Title: N-acetyltransferase domain-containing protein (SAOUHSC_00663) in Staphylococcus aureus

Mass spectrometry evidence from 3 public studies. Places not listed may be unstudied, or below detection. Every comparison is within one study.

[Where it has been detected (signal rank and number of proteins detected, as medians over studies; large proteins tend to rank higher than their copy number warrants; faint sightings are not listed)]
• cultured cells	no. 770 of 1500 (2 studies, 400 to 1100)

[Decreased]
• monensin-resistant mutant 2 vs susceptible parent strain [Staphylococcus aureus USA300 JE2 strains grown in Mueller-Hinton broth]: 1.8× (n=2)
• monensin-resistant mutant 3 vs susceptible parent strain [Staphylococcus aureus USA300 JE2 strains grown in Mueller-Hinton broth]: 2.2× (n=2)
• monensin-resistant mutant 4 vs susceptible parent strain [Staphylococcus aureus USA300 JE2 strains grown in Mueller-Hinton broth]: 2.2× (n=2)